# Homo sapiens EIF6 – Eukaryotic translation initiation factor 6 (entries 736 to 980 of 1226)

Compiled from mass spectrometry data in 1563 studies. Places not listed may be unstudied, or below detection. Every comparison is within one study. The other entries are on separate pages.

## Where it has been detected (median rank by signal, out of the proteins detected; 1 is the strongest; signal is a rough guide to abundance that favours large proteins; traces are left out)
- LNCaP AI cells	rank 2100 of 6700 (1 study)
- NALM-6 cells	rank 2300 of 8100 (1 study)
- urothelial tumoroids	rank 1600 of 3800 (1 study)
- Burkitt lymphoma tumor	rank 1800 of 4900 (1 study)
- nasal secretions	rank 960 of 1400 (1 study)
- fibroblasts (Homo sapiens with Murine respirovirus)	rank 2200 of 7300 (1 study)
- bone marrow reticulocytes	rank 1100 of 1700 (1 study)
- UPMM2 cells	rank 1400 of 3000 (1 study)
- HFFF-TERT fibroblasts	rank 2100 of 6900 (2 studies, 1800 to 2500)
- stem cell-derived cardiomyocyte aggregates	rank 1600 of 4000 (1 study)
- cultured adipocytes	rank 2000 of 6000 (1 study)
- HFFF2 cells (Homo sapiens with Human betaherpesvirus 5)	rank 2200 of 6800 (1 study)
- myocardium	rank 1400 of 2800 (1 study)
- HFFF-TERT fibroblasts (Homo sapiens with Vaccinia virus)	rank 2200 of 6900 (2 studies, 1900 to 2500)
- cortical organoids	rank 1700 of 4100 (4 studies, 600 to 2800)
- bile duct	rank 1800 of 4600 (1 study)
- kidney cortex	rank 1800 of 4600 (2 studies, 1000 to 2600)
- skin-derived mast cells	rank 1700 of 4100 (1 study)
- skull bone marrow	rank 1800 of 4300 (1 study)
- pancreatic tumor stroma	rank 1200 of 1900 (1 study)
- U1 cells (Homo sapiens with Human immunodeficiency virus 1)	rank 2200 of 6400 (1 study)
- white matter	rank 1600 of 3600 (3 studies, 1100 to 4000)
- skeletal muscle	rank 1500 of 3000 (9 studies, middle half 1200 to 1700)
- 2-cell embryo	rank 2100 of 6100 (1 study)
- mammary xenograft tumor (Homo sapiens with Mus musculus)	rank 2400 of 8100 (1 study)
- differentiated neurons	rank 1500 of 3200 (1 study)
- JJN-3 cells	rank 2500 of 8400 (1 study)
- hESC-derived organoids	rank 2300 of 7200 (1 study)
- pelvis bone marrow	rank 2000 of 5500 (1 study)
- parietal cortex	rank 1700 of 3700 (1 study)
- UPMM3 cells	rank 1600 of 3200 (1 study)
- cervical squamous cell carcinoma cells	rank 2200 of 6300 (1 study)
- MRC-5 cells	rank 1700 of 3600 (2 studies, 820 to 2500)
- vertebra bone marrow	rank 2000 of 5400 (1 study)
- pancreatic β-like cell spheroids	rank 1300 of 2400 (1 study)
- CD4+CCR6+ T cells	rank 2000 of 5000 (1 study)
- MDA-MB-415 cells	rank 1800 of 4000 (1 study)
- ovarian carcinoma	rank 1900 of 4400 (1 study)
- iPSC-derived neuronal cells	rank 2500 of 7600 (1 study)
- tumor	rank 2200 of 6200 (1 study)
- pericytes (Homo sapiens with Human immunodeficiency virus 1 with Severe acute respiratory syndrome coronavirus 2)	rank 2300 of 6500 (1 study)
- THP-1 macrophages (Homo sapiens with Vaccinia virus)	rank 2400 of 7200 (1 study)
- decidua	rank 1200 of 1900 (1 study)
- renal proximal tubular epithelial cells (Homo sapiens with BK polyomavirus)	rank 2500 of 7500 (1 study)
- VM-Cub-1 cells	rank 1400 of 2400 (1 study)
- retina	rank 1800 of 4100 (2 studies, 950 to 2700)
- OCI-Ly1 cells	rank 2600 of 7900 (1 study)
- BeWo b30 cells	rank 1800 of 4000 (1 study)
- pericytes	rank 2300 of 6500 (1 study)
- exocrine pancreas parenchyma	rank 1400 of 2500 (1 study)
- MDA-MB-231-LM2 cells	rank 2200 of 5600 (1 study)
- frontal cortex	rank 1800 of 3900 (4 studies, 1500 to 2100)
- GSC456 glioblastoma stem cells	rank 2400 of 7000 (1 study)
- brown adipocytes	rank 1600 of 3100 (1 study)
- brain	rank 2000 of 4700 (5 studies, 920 to 2300)
- 3D bone model	rank 1700 of 3300 (1 study)
- HFF cells infected with parasites (Toxoplasma gondii with Homo sapiens)	rank 1900 of 4000 (1 study)
- ovarian clear cell carcinoma cells	rank 2300 of 6100 (1 study)
- platelets	rank 1700 of 3100 (3 studies, 1300 to 1900)
- iPSC-derived astrocytes (Homo sapiens with JC polyomavirus)	rank 2600 of 7600 (1 study)
- metastatic tumor	rank 1400 of 2100 (1 study)
- iPSC-derived neural cells	rank 2700 of 8300 (1 study)
- mitral valve	rank 1600 of 3000 (1 study)
- urothelial cells	rank 2600 of 7500 (1 study)
- MKN45 cells	rank 1500 of 2400 (1 study)
- fibroblasts (Homo sapiens with Human betaherpesvirus 5)	rank 2500 of 6900 (1 study)
- trigeminal ganglion	rank 1500 of 2300 (1 study)
- temporal lobe	rank 1900 of 3800 (1 study)
- urothelial cells (Homo sapiens with BK polyomavirus)	rank 2600 of 7500 (1 study)
- Huh7 cells (Homo sapiens with SARS coronavirus)	rank 2500 of 6500 (1 study)
- sensorimotor cortex	rank 1700 of 3200 (1 study)
- renal proximal tubular epithelial cells	rank 2700 of 7500 (1 study)
- pericytes (Homo sapiens with Severe acute respiratory syndrome coronavirus 2)	rank 2500 of 6500 (1 study)
- glioblastoma tumor	rank 1700 of 3100 (1 study)
- cortical plate	rank 1600 of 2600 (1 study)
- MRC-5 cells (Homo sapiens with Simian adenovirus Y25 with Severe acute respiratory syndrome coronavirus 2)	rank 2400 of 5900 (1 study)
- meningioma	rank 1400 of 2100 (1 study)
- hippocampal graft (Homo sapiens with Mus musculus)	rank 2700 of 7600 (1 study)
- cerebellum	rank 1900 of 3700 (5 studies, 1200 to 2000)
- middle temporal gyrus	rank 1800 of 3200 (1 study)
- N/TERT-1 keratinocytes	rank 2600 of 6900 (1 study)
- heart left ventricle	rank 2400 of 5500 (3 studies, 1900 to 4100)
- left ventricle myocardium	rank 1700 of 2700 (2 studies, 1500 to 1900)
- HFFF-TERT fibroblasts (Homo sapiens with Human betaherpesvirus 5)	rank 2700 of 7000 (2 studies, 2300 to 3100)
- right atrium	rank 2400 of 5300 (1 study)
- left atrium	rank 2400 of 5300 (1 study)
- proximal tubular epithelial cells	rank 2600 of 6400 (1 study)
- spleen	rank 1800 of 3200 (1 study)
- OKF6/TERT1 cells	rank 2100 of 4100 (1 study)
- pancreatic stroma	rank 2400 of 5300 (1 study)
- perirhinal cortex	rank 2300 of 4900 (1 study)
- pleura	rank 2500 of 5500 (1 study)
- H1792 cells	rank 1800 of 2900 (1 study)
- colon submucosa/wall	rank 1900 of 3000 (1 study)
- interventricular septum	rank 2500 of 5400 (1 study)
- placental villi (Homo sapiens with Zika virus)	rank 1900 of 3200 (1 study)
- liver spheroids	rank 2600 of 5900 (1 study)
- left ventricle	rank 2500 of 5000 (5 studies, 2100 to 4200)
- Purkinje cells	rank 2000 of 3400 (1 study)
- right ventricle myocardium	rank 1800 of 2600 (1 study)
- cancer cell lines	rank 2900 of 6900 (2 studies, 1100 to 4800)
- kidney tubulointerstitium	rank 2900 of 6800 (1 study)
- temporal cortex	rank 2500 of 4800 (2 studies, 2300 to 2600)
- Huh7 cells (Homo sapiens with MERS coronavirus)	rank 2900 of 6900 (1 study)
- testis	rank 2700 of 5700 (1 study)
- pancreatic neuroendocrine neoplasm	rank 3000 of 7000 (1 study)
- placental villi	rank 2000 of 3200 (1 study)
- pheochromocytoma cells	rank 2200 of 3600 (1 study)
- motor cortex	rank 2000 of 3000 (1 study)
- entorhinal cortex	rank 2500 of 4800 (1 study)
- craniopharyngioma	rank 2800 of 5300 (1 study)
- cerebral cortex	rank 2900 of 5500 (4 studies, 2200 to 3700)
- blood platelets	rank 2400 of 3700 (2 studies, 2200 to 2600)
- TEX cells	rank 3300 of 6800 (1 study)
- mesangial cells	rank 3300 of 6800 (1 study)
- nasal mucosa	rank 2600 of 4000 (1 study)
- hippocampus	rank 2700 of 4200 (3 studies, 2600 to 3600)
- stem cell-derived cerebral organoids	rank 3100 of 5600 (1 study)
- SEM cells	rank 3800 of 8100 (1 study)
- RC-K8 cells	rank 3800 of 7800 (1 study)
- K029A cells	rank 3500 of 6600 (1 study)
- CA1 region of hippocampus	rank 3200 of 5300 (1 study)
- astrocytes (Homo sapiens with Human immunodeficiency virus 1 with Severe acute respiratory syndrome coronavirus 2)	rank 3300 of 5600 (1 study)
- synovial membrane	rank 3700 of 7000 (1 study)
- iPSC-derived cardioids	rank 3100 of 4600 (1 study)
- astrocytes (Homo sapiens with Severe acute respiratory syndrome coronavirus 2)	rank 3500 of 5600 (1 study)
- valve interstitial cells	rank 4200 of 7600 (1 study)
- prefrontal cortex	rank 5800 of 8500 (1 study)

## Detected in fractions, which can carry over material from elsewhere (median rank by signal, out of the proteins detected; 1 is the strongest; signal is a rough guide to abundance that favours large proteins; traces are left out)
- MDS-L cells, nucleus	rank 32 of 2400 (1 study)
- melanoma cells, 60S ribosomal subunits	rank 14 of 200 (1 study)
- H1299 cells, nuclear inclusions	rank 67 of 3300 (1 study)
- melanoma cells, 40S ribosomal subunits	rank 27 of 460 (1 study)
- MHCCLM3 cells, extracellular vesicles	rank 58 of 1500 (1 study)
- MHCC97L cells, extracellular vesicles	rank 69 of 1500 (1 study)
- MDA-MB-231 cells, cytosol	rank 120 of 4200 (1 study)
- foreskin fibroblasts, nucleus	rank 140 of 4500 (1 study)
- IMR-90 cells, insoluble fraction	rank 180 of 7300 (1 study)
- MHCC97L cells, culture medium	rank 76 of 1100 (1 study)
- HEK293 cells, polysome fractions 9-10	rank 140 of 2900 (1 study)
- mammary epithelial cells, ribosomes	rank 77 of 880 (1 study)
- MDA-MB-231 cells, membranes	rank 180 of 4300 (1 study)
- U2OS cells, microtubule-enriched residue	rank 160 of 2800 (1 study)
- HEK293 cells, chromatin	rank 200 of 4500 (1 study)
- IMR-90 cells, soluble fraction	rank 260 of 7100 (1 study)
- BEAS-2B cells, nucleus	rank 200 of 3600 (1 study)
- K562 cells, lysosomes	rank 200 of 3700 (1 study)
- SW480 cells, culture medium	rank 210 of 3700 (2 studies, 200 to 220)
- MDA-MB-231 cells, nucleus	rank 240 of 4600 (1 study)
- BEAS-2B cells, cytoplasm	rank 240 of 3800 (1 study)
- MIHA cells, extracellular vesicles	rank 170 of 1800 (1 study)
- AGS cells, extracellular vesicles (Homo sapiens with Helicobacter pylori)	rank 160 of 1600 (1 study)
- Expi293F cells, ribosomes	rank 85 of 410 (1 study)
- HepG2 cells, culture medium	rank 150 of 1100 (1 study)
- HEK293 cells, Sarkosyl-soluble fraction	rank 260 of 3300 (1 study)
- LS1034 cells, culture medium	rank 340 of 5700 (1 study)
- Huh7 cells, polysomes	rank 140 of 990 (1 study)
- Huh7 cells, polysomes (Homo sapiens with Zika virus)	rank 150 of 960 (1 study)
- HCT116 cells, cytoplasm	rank 280 of 3200 (1 study)
- RPE1 cells, chromatin	rank 330 of 4600 (1 study)
- MCF7 cells, extracellular vesicles	rank 250 of 2600 (1 study)
- THP-1 cells, culture medium	rank 220 of 2000 (1 study)
- NGP cells, plasma membrane	rank 370 of 5500 (1 study)
- brain microvascular endothelial cells, culture medium	rank 210 of 1700 (1 study)
- RKO cells, culture medium	rank 260 of 2200 (1 study)
- Huh7 cells, polysomes (Homo sapiens with Poliovirus)	rank 180 of 990 (1 study)
- breast cancer cell lines, culture medium	rank 220 of 1500 (1 study)
- foreskin fibroblasts, cytoplasm	rank 450 of 5900 (1 study)
- Huh7 cells, polysomes (Homo sapiens with Dengue virus)	rank 180 of 880 (1 study)
- LoVo cells, culture medium	rank 270 of 2100 (1 study)
- HEK293F cells, cytoplasm	rank 460 of 5700 (1 study)
- HT-29 cells, culture medium	rank 280 of 2200 (1 study)
- AGS cells, extracellular vesicles	rank 240 of 1400 (1 study)
- HEK293F cells, nucleus	rank 460 of 5100 (1 study)
- fibroblasts, culture medium	rank 230 of 1300 (1 study)
- HS-5 cells, culture medium	rank 280 of 1900 (1 study)
- Caco-2 cells, culture medium	rank 300 of 2100 (2 studies, 270 to 330)
- HCT116 cells, nucleus	rank 400 of 3500 (3 studies, 180 to 440)
- colorectal cancer organoids, culture medium	rank 410 of 3700 (1 study)
- HCT116 cells, culture medium	rank 340 of 2400 (2 studies, 200 to 480)
- 1411H cells, culture medium	rank 220 of 990 (1 study)
- iPSC-derived cardiac fibroblast matrix, decellularized extracellular matrix	rank 530 of 5700 (1 study)
- prostate cancer cells, culture medium	rank 430 of 3600 (2 studies, 230 to 640)
- MDA-MB-231 cells, sheddome supernatant	rank 330 of 2100 (1 study)
- A431 cells, culture medium	rank 240 of 1100 (1 study)
- 16HBE14o- cells, extracellular vesicles	rank 250 of 1200 (1 study)
- HT-29 cells, extracellular vesicles	rank 350 of 2300 (1 study)
- K562 cells, lysosomal insoluble fraction	rank 460 of 3600 (1 study)
- glioblastoma cells, culture medium	rank 380 of 2300 (2 studies, 160 to 590)
- A549 cells, nucleus	rank 310 of 1500 (1 study)
- COLO 205 cells, culture medium	rank 370 of 2200 (1 study)
- HEK293F cells, cytosol	rank 420 of 2900 (1 study)
- vascular smooth muscle cells, extracellular vesicles	rank 500 of 3900 (1 study)
- HCT116 cells, extracellular vesicles	rank 350 of 1800 (1 study)
- urine, extracellular vesicles	rank 430 of 2700 (3 studies, 350 to 600)
- Jurkat cells, extracellular vesicles	rank 540 of 4100 (2 studies, 520 to 560)
- U937 cells, culture medium	rank 380 of 2100 (1 study)
- 16HBE14o- cells, microvesicles	rank 520 of 3800 (1 study)
- SK-N-AS cells, plasma membrane	rank 560 of 4400 (1 study)
- U2OS cells, mitochondria-enriched membranes	rank 530 of 3900 (1 study)
- NCI-H358 tumoroids, extracellular matrix extract	rank 430 of 2500 (1 study)
- PANC-1 cells, culture medium	rank 460 of 2800 (1 study)
- HEK293 cells, polysome fractions 11-20	rank 410 of 2300 (1 study)
- fibroblasts, mitochondria-enriched membranes	rank 500 of 3100 (1 study)
- engineered vascular tissue, ECM-enriched extract (guanidine)	rank 810 of 7800 (1 study)
- PC-3 cells, extracellular vesicles	rank 560 of 3600 (1 study)
- KBM-7 cells, chromatin	rank 530 of 3200 (1 study)
- THP-1 macrophages, culture medium	rank 330 of 1200 (1 study)
- MDA-MB-231 cells, extracellular vesicles	rank 420 of 1900 (2 studies, 340 to 500)
- BxPC-3 cells, culture medium	rank 490 of 2600 (1 study)
- SiHa cells, cytoplasm	rank 450 of 2200 (1 study)
- umbilical vein endothelial cells, mitochondria (Homo sapiens with Acinetobacter baumannii)	rank 500 of 2600 (1 study)
- HD-MB03 cells, nucleus	rank 470 of 2200 (1 study)
- HEK293 cells, cytosol	rank 590 of 3500 (1 study)
- iPSC-derived astrocytes, extracellular vesicles	rank 610 of 3600 (1 study)
- HEK293 cells, soluble fraction	rank 670 of 4300 (1 study)
- pancreatic cancer cell lines, nucleus	rank 550 of 2800 (1 study)
- U2OS cells, chromatin	rank 620 of 3600 (2 studies, 130 to 1100)
- HUVEC, culture medium	rank 580 of 3100 (1 study)
- MIA PaCa-2 cells, culture medium	rank 530 of 2600 (2 studies, 500 to 570)
- keratinocytes, integrin adhesion complexes	rank 410 of 1500 (1 study)
- NBL-S cells, plasma membrane	rank 750 of 4800 (1 study)
- pancreatic cancer cell lines, culture medium	rank 460 of 1800 (1 study)
- pancreatic ductal adenocarcinoma cells, secretome	rank 610 of 3100 (1 study)
- virions (Zaire ebolavirus with Homo sapiens)	rank 630 of 3300 (1 study)
- HPDE cells, culture medium	rank 490 of 2000 (1 study)
- apoptotic bodies, extracellular vesicles	rank 530 of 2200 (1 study)
- WI-26 fibroblasts, culture medium	rank 500 of 2000 (1 study)
- engineered vascular tissue, soluble extract	rank 1000 of 8100 (1 study)
- HEK293F cells, sucrose cushion pellet	rank 510 of 2000 (1 study)
- HNSCC cell lines, culture medium	rank 620 of 3000 (1 study)
- MDA-MB-231 cells, culture medium	rank 590 of 2700 (3 studies, 250 to 720)
- JEG-3 cells, extracellular vesicles	rank 460 of 1600 (1 study)
- keratinocytes, culture medium	rank 470 of 1600 (1 study)
- myotubes, culture medium	rank 590 of 2500 (1 study)
- MIA PaCa-2 cells, soluble fraction	rank 540 of 2000 (1 study)
- LAPC-4 cells, extracellular vesicles	rank 900 of 5600 (1 study)
- pancreatic stellate cells, culture medium	rank 550 of 2100 (1 study)
- BLaER1 cells, chromatin	rank 840 of 4800 (1 study)
- MEG-01 cells, secretome	rank 590 of 2300 (1 study)
- 16HBE14o- cells, microvesicles (Homo sapiens with Mycobacteroides abscessus)	rank 820 of 4500 (1 study)
- trophectoderm stem cells, extracellular vesicles	rank 590 of 2300 (1 study)
- mesenchymal stromal cells, extracellular vesicles	rank 580 of 2200 (1 study)
- HCT116 cells, membranes	rank 770 of 3800 (1 study)
- SH-SY5Y cells, plasma membrane	rank 860 of 4600 (1 study)
- NLF cells, plasma membrane	rank 840 of 4300 (1 study)